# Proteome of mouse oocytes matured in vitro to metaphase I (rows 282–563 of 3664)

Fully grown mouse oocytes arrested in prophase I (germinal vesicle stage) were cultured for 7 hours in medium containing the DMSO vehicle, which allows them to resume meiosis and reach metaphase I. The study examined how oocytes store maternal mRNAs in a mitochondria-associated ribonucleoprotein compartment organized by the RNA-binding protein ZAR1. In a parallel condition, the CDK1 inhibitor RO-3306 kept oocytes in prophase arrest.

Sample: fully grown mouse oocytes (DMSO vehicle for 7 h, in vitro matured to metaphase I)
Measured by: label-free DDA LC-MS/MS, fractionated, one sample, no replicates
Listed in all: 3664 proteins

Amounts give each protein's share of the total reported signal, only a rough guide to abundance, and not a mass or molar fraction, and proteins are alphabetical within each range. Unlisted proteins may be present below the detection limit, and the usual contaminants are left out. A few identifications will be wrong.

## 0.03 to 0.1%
Aco1, Cytoplasmic aconitate hydratase
Acox3, Peroxisomal acyl-coenzyme A oxidase 3
Acp1, Low molecular weight phosphotyrosine protein phosphatase
Adh5, Alcohol dehydrogenase class-3
Adk, Adenosine kinase
Afg2a, ATPase family gene 2 protein homolog A
Ahcy, Adenosylhomocysteinase
Ak4, Adenylate kinase 4, mitochondrial
Akr1b8, Aldose reductase-related protein 2
Aspm, Abnormal spindle-like microcephaly-associated protein homolog
Atp1a1, Sodium/potassium-transporting ATPase subunit alpha-1
Bsg, Basigin
C1qbp, Complement component 1 Q subcomponent-binding protein, mitochondrial
Ccdc25, Coiled-coil domain-containing protein 25
Cd9, CD9 antigen
Cdc42bpa, Serine/threonine-protein kinase MRCK alpha
Cops2, COP9 signalosome complex subunit 2
Cops3, COP9 signalosome complex subunit 3
Cops5, COP9 signalosome complex subunit 5
Cops6, COP9 signalosome complex subunit 6
Creld2, Protein disulfide isomerase Creld2
Cs, Citrate synthase, mitochondrial
Cul4a, Cullin-4A
Dcaf8, DDB1- and CUL4-associated factor 8
Dcakd, Dephospho-CoA kinase domain-containing protein
Dlst, Dihydrolipoyllysine-residue succinyltransferase component of 2-oxoglutarate dehydrogenase complex, mitochondrial
Dnajb11, DnaJ homolog subfamily B member 11
Dstn, Destrin
Dync1i2, Cytoplasmic dynein 1 intermediate chain 2
Ecpas, Proteasome adapter and scaffold protein ECM29
Eef1b, Elongation factor 1-beta
Eef1g, Elongation factor 1-gamma
Esd, S-formylglutathione hydrolase
Fahd2a, Oxaloacetate tautomerase Fahd2a, mitochondrial
Fbxw15, F-box/WD repeat-containing protein 15
Fh, Fumarate hydratase, mitochondrial
Fkbp1a, Peptidyl-prolyl cis-trans isomerase FKBP1A
Fxr1, RNA-binding protein FXR1
Galm, Galactose mutarotase
Gbe1, 1,4-alpha-glucan-branching enzyme
Gdf9, Growth/differentiation factor 9
Get3, ATPase GET3
Glrx, Glutaredoxin-1
Glud1, Glutamate dehydrogenase 1, mitochondrial
Gps1, COP9 signalosome complex subunit 1
H4c1, Histone H4
Hnrnpk, Heterogeneous nuclear ribonucleoprotein K
Hsd17b10, 3-hydroxyacyl-CoA dehydrogenase type-2
Hsd17b4, Peroxisomal multifunctional enzyme type 2
Igf2bp3, Insulin-like growth factor 2 mRNA-binding protein 3
Isca1, Iron-sulfur cluster assembly 1 homolog, mitochondrial
Isyna1, Inositol-3-phosphate synthase 1
Kpna2, Importin subunit alpha-1
Lrrc47, Leucine-rich repeat-containing protein 47
Mat2b, Methionine adenosyltransferase 2 subunit beta
Mecr, Enoyl-[acyl-carrier-protein] reductase, mitochondrial
Mgst3, Glutathione S-transferase 3, mitochondrial
Mink1, Misshapen-like kinase 1
Myl12b, Myosin regulatory light chain 12B
Myl6, Myosin light polypeptide 6
Napa, Alpha-soluble NSF attachment protein
Nlrp4b, NACHT, LRR and PYD domains-containing protein 4B
Nutf2, Nuclear transport factor 2
Osbpl8, Oxysterol-binding protein-related protein 8
Paip1, Polyadenylate-binding protein-interacting protein 1
Pcbp2, Poly(rC)-binding protein 2
Pdcd5, Programmed cell death protein 5
Pdhb, Pyruvate dehydrogenase E1 component subunit beta, mitochondrial
Pex14, Peroxisomal membrane protein PEX14
Phb1, Prohibitin 1
Phb2, Prohibitin-2
Pik3r1, Phosphatidylinositol 3-kinase regulatory subunit alpha
Prdx5, Peroxiredoxin-5, mitochondrial
Psmc5, 26S proteasome regulatory subunit 8
Psmd11, 26S proteasome non-ATPase regulatory subunit 11
Psmf1, Proteasome inhibitor PI31 subunit
Ptges3, Prostaglandin E synthase 3
Ptma, Prothymosin alpha
Puf60, Poly(U)-binding-splicing factor PUF60
Rab2a, Ras-related protein Rab-2A
Rnf123, E3 ubiquitin-protein ligase RNF123
Rpl18, Large ribosomal subunit protein eL18
Rpl27a, Large ribosomal subunit protein uL15
Rpl7a, Large ribosomal subunit protein eL8
Rplp2, Large ribosomal subunit protein P2
Rpn2, Dolichyl-diphosphooligosaccharide--protein glycosyltransferase subunit 2
Rps14, Small ribosomal subunit protein uS11
Rps2, Small ribosomal subunit protein uS5
Rps4x, Small ribosomal subunit protein eS4
Rragc, Ras-related GTP-binding protein C
Slc25a5, ADP/ATP translocase 2
Snx12, Sorting nexin-12
Snx14, Sorting nexin-14
Snx9, Sorting nexin-9
Tcp1, T-complex protein 1 subunit alpha
Tfrc, Transferrin receptor protein 1
Thop1, Thimet oligopeptidase
Tpd52, Tumor protein D52
Tpi1, Triosephosphate isomerase
Trap1, Heat shock protein 75 kDa, mitochondrial
Ttll12, Tubulin--tyrosine ligase-like protein 12
Tufm, Elongation factor Tu, mitochondrial
Ube2g1, Ubiquitin-conjugating enzyme E2 G1
Usp14, Ubiquitin carboxyl-terminal hydrolase 14
Vamp7, Vesicle-associated membrane protein 7
Vdac2, Non-selective voltage-gated ion channel VDAC2
Wnk2, Serine/threonine-protein kinase WNK2
Ywhah, 14-3-3 protein eta
Zar1, Zygote arrest protein 1

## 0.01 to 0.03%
Aars1, Alanine--tRNA ligase, cytoplasmic
Abcd3, ATP-binding cassette sub-family D member 3
Actr1a, Alpha-centractin
Ak2, Adenylate kinase 2, mitochondrial
Akap1, A-kinase anchor protein 1, mitochondrial
Alad, Delta-aminolevulinic acid dehydratase
Ap1b1, AP-1 complex subunit beta-1
Apool, MICOS complex subunit Mic27
Atp2a2, Sarcoplasmic/endoplasmic reticulum calcium ATPase 2
Atp5f1c, ATP synthase F(1) complex subunit gamma, mitochondrial
Atp5f1d, ATP synthase F(1) complex subunit delta, mitochondrial
Atp6v0a1, V-type proton ATPase 116 kDa subunit a 1
Atp6v1a, V-type proton ATPase catalytic subunit A
Becn1, Beclin-1
Bmp15, Bone morphogenetic protein 15
Braf, Serine/threonine-protein kinase B-raf
Bub1b, Mitotic checkpoint serine/threonine-protein kinase BUB1 beta
Cap1, Adenylyl cyclase-associated protein 1
Capzb, F-actin-capping protein subunit beta
Cars1, Cysteine--tRNA ligase, cytoplasmic
Cbr1, Carbonyl reductase [NADPH] 1
Cdk1, Cyclin-dependent kinase 1
Cdk5, Cyclin-dependent kinase 5
Chdh, Choline dehydrogenase, mitochondrial
Chmp5, Charged multivesicular body protein 5
Clint1, Clathrin interactor 1
Clpb, Mitochondrial disaggregase
Cltb, Clathrin light chain B
Cnn3, Calponin-3
Copb1, Coatomer subunit beta
Copb2, Coatomer subunit beta'
Copg1, Coatomer subunit gamma-1
Cops4, COP9 signalosome complex subunit 4
Cops8, COP9 signalosome complex subunit 8
Coro1c, Coronin-1C
Cox5a, Cytochrome c oxidase subunit 5A, mitochondrial
Cpt2, Carnitine O-palmitoyltransferase 2, mitochondrial
Cyb5b, Cytochrome b5 type B
Daglb, Diacylglycerol lipase-beta
Ddost, Dolichyl-diphosphooligosaccharide--protein glycosyltransferase 48 kDa subunit
Ddt, D-dopachrome decarboxylase
Ddx3x/D1Pas1, ATP-dependent RNA helicase DDX3X
Dnaja1, DnaJ homolog subfamily A member 1
Dnaja3, DnaJ homolog subfamily A member 3, mitochondrial
Dnajc7, DnaJ homolog subfamily C member 7
Dppa3, Developmental pluripotency-associated protein 3
Dtx2, Probable E3 ubiquitin-protein ligase DTX2
Eea1, Early endosome antigen 1
Eif2s3x/Eif2s3y, Eukaryotic translation initiation factor 2 subunit 3, X-linked
Eif3j1, Eukaryotic translation initiation factor 3 subunit J-A
Eif4enif1, Eukaryotic translation initiation factor 4E transporter
Elmod2, ELMO domain-containing protein 2
Elob, Elongin-B
Epb41l2, Band 4.1-like protein 2
Erp44, Endoplasmic reticulum resident protein 44
Fam151a, Protein FAM151A
Fam3c, Protein FAM3C
Fip1l1, Pre-mRNA 3'-end-processing factor FIP1
Fkbp2, Peptidyl-prolyl cis-trans isomerase FKBP2
Fkbp4, Peptidyl-prolyl cis-trans isomerase FKBP4
Flnb, Filamin-B
Ganab, Neutral alpha-glucosidase AB
Glrx3, Glutaredoxin-3
Glrx5, Glutaredoxin-related protein 5, mitochondrial
Gnpda2, Glucosamine-6-phosphate deaminase 2
Gpx1, Glutathione peroxidase 1
Gstt2, Glutathione S-transferase theta-2
H3-3a/H3-5/H3c1/…, Histone H3.3
Hadha, Trifunctional enzyme subunit alpha, mitochondrial
Hnrnpa1, Heterogeneous nuclear ribonucleoprotein A1
Hnrnpa2b1, Heterogeneous nuclear ribonucleoproteins A2/B1
Hspa1a/Hspa1b, Heat shock 70 kDa protein 1A
Idh1, Isocitrate dehydrogenase [NADP] cytoplasmic
Idh3g, Isocitrate dehydrogenase [NAD] subunit gamma 1, mitochondrial
Impdh2, Inosine-5'-monophosphate dehydrogenase 2
Iqgap1, Ras GTPase-activating-like protein IQGAP1
Kbtbd8, Kelch repeat and BTB domain-containing protein 8
Khdc1c, KH homology domain-containing protein 1C
Kif2a, Kinesin-like protein KIF2A
Lhpp, Phospholysine phosphohistidine inorganic pyrophosphate phosphatase
Lmna, Prelamin-A/C
Lrpap1, Alpha-2-macroglobulin receptor-associated protein
Lrrfip2, Leucine-rich repeat flightless-interacting protein 2
Mapre2, Microtubule-associated protein RP/EB family member 2
Mcm6, DNA replication licensing factor MCM6
Mia3, Transport and Golgi organization protein 1 homolog
Myo1b, Unconventional myosin-Ib
Myo5b, Unconventional myosin-Vb
Naa35, N-alpha-acetyltransferase 35, NatC auxiliary subunit
Nans, N-acetylneuraminate-9-phosphate synthase
Nceh1, Neutral cholesterol ester hydrolase 1
Nfs1, Cysteine desulfurase
Nln, Neurolysin, mitochondrial
Nlrp9a, NACHT, LRR and PYD domains-containing protein 9A
Pafah1b3, Platelet-activating factor acetylhydrolase IB subunit alpha1
Parl, Presenilin-associated rhomboid-like protein, mitochondrial
Pcbp1, Poly(rC)-binding protein 1
Pfn2, Profilin-2
Pgam1, Phosphoglycerate mutase 1
Pgm1, Phosphoglucomutase-1
Phpt1, 14 kDa phosphohistidine phosphatase
Pitrm1, Presequence protease, mitochondrial
Polr2g, DNA-directed RNA polymerase II subunit RPB7
Ppa1, Inorganic pyrophosphatase
Prdx3, Thioredoxin-dependent peroxide reductase, mitochondrial
Psma1, Proteasome subunit alpha type-1
Psma3, Proteasome subunit alpha type-3
Psma4, Proteasome subunit alpha type-4
Psma5, Proteasome subunit alpha type-5
Psmb4, Proteasome subunit beta type-4
Psmc1, 26S proteasome regulatory subunit 4
Psmd2, 26S proteasome non-ATPase regulatory subunit 2
Ptbp2, Polypyrimidine tract-binding protein 2
Qdpr, Dihydropteridine reductase
Rab3gap1, Rab3 GTPase-activating protein catalytic subunit
Rab3gap2, Rab3 GTPase-activating protein non-catalytic subunit
Rab5c, Ras-related protein Rab-5C
Rab8a, Ras-related protein Rab-8A
Rac1/Rac2, Ras-related C3 botulinum toxin substrate 1
Rack1, Small ribosomal subunit protein RACK1
Rad23b, UV excision repair protein RAD23 homolog B
Ranbp1, Ran-specific GTPase-activating protein
Rars1, Arginine--tRNA ligase, cytoplasmic
Rbbp4, Histone-binding protein RBBP4
Rbbp7, Histone-binding protein RBBP7
Rhoa, Transforming protein RhoA
Rhot1, Mitochondrial Rho GTPase 1
Rhpn2, Rhophilin-2
Rpl13, Large ribosomal subunit protein eL13
Rpl17, Large ribosomal subunit protein uL22
Rpl18a, Large ribosomal subunit protein eL20
Rpl19, Large ribosomal subunit protein eL19
Rpl23a, Large ribosomal subunit protein uL23
Rpl27, Large ribosomal subunit protein eL27
Rpl35, Large ribosomal subunit protein uL29
Rpl35a, Large ribosomal subunit protein eL33
Rpl4, Large ribosomal subunit protein uL4
Rpl5, Large ribosomal subunit protein uL18
Rpl6, Large ribosomal subunit protein eL6
Rpl8, Large ribosomal subunit protein uL2
Rplp0, Large ribosomal subunit protein uL10
Rps13, Small ribosomal subunit protein uS15
Rps16, Small ribosomal subunit protein uS9
Rps25, Small ribosomal subunit protein eS25
Rps26, Small ribosomal subunit protein eS26
Rps3, Small ribosomal subunit protein uS3
Rps6, Small ribosomal subunit protein eS6
Rps8, Small ribosomal subunit protein eS8
Rps9, Small ribosomal subunit protein uS4
Rpsa, Small ribosomal subunit protein uS2
Sart3, Spliceosome associated factor 3, U4/U6 recycling protein
Sfr1, Swi5-dependent recombination DNA repair protein 1 homolog
Slc7a6os, Probable RNA polymerase II nuclear localization protein SLC7A6OS
Srm, Spermidine synthase
Sumo3, Small ubiquitin-related modifier 3
Tdrkh, Tudor and KH domain-containing protein
Tmed10, Transmembrane emp24 domain-containing protein 10
Tmed9, Transmembrane emp24 domain-containing protein 9
Tnpo2, Transportin-2
Tomm34, Mitochondrial import receptor subunit TOM34
Tomm70, Mitochondrial import receptor subunit TOM70
Tpmt, Thiopurine S-methyltransferase
Txn, Thioredoxin
Ube2n, Ubiquitin-conjugating enzyme E2 N
Upp1, Uridine phosphorylase 1
Uqcc1, Ubiquinol-cytochrome c reductase complex assembly factor 1
Uqcrc2, Cytochrome b-c1 complex subunit 2, mitochondrial
Vat1, Synaptic vesicle membrane protein VAT-1 homolog
Vps26a, Vacuolar protein sorting-associated protein 26A
Vps29, Vacuolar protein sorting-associated protein 29
Vps35, Vacuolar protein sorting-associated protein 35
Wnk1, Serine/threonine-protein kinase WNK1
Zzef1, Zinc finger ZZ-type and EF-hand domain-containing protein 1